## TG 16:1_38:6

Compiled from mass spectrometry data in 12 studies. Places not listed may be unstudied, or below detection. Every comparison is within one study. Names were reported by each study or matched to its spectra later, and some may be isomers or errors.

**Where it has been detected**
blood plasma (Homo sapiens)	3 studies
liver (Mus musculus)	2 studies
blood serum (Homo sapiens)	1 study
umbilical cord blood plasma (Homo sapiens)	1 study
MCF-7 cells (Homo sapiens)	1 study
T-47D cells (Homo sapiens)	1 study
A549 cells (Homo sapiens)	1 study
liver tumor (Mus musculus)	1 study
white adipose tissue (Myotis lucifugus)	1 study

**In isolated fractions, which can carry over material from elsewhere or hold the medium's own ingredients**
SH-SY5Y cells, endolysosomes (Homo sapiens)	1 study

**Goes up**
bone marrow-derived macrophages from male C57BL/6J mice; TLR2 ligand (48 h) vs no ligand, both preloaded with acetylated LDL: 1.6-fold (n=4)
bone marrow-derived macrophages from male C57BL/6J mice; TLR3 ligand (48 h) vs no ligand, both preloaded with acetylated LDL: 5.5-fold (n=4)
bone marrow-derived macrophages from male C57BL/6J mice; TLR4 ligand (48 h) vs no ligand, both preloaded with acetylated LDL: 16-fold (n=4)
bone marrow-derived macrophages from male C57BL/6J mice; TLR7 ligand (48 h) vs no ligand, both preloaded with acetylated LDL: 11-fold (n=4)
bone marrow-derived macrophages from male C57BL/6J mice; TLR9 ligand (48 h) vs no ligand, both preloaded with acetylated LDL: 1.9-fold (n=4)
liver of adult male C57BL/6N mice; high fat diet vs control diet, both PBS injected: 6.2-fold (n=4)
human MCF-7 breast cancer cells; giredestrant (1 nM, 7 days) vs DMSO: 1.8-fold (n=4)
human MCF-7 breast cancer cells; giredestrant plus palbociclib (7 days) vs DMSO: 3.1-fold (n=4)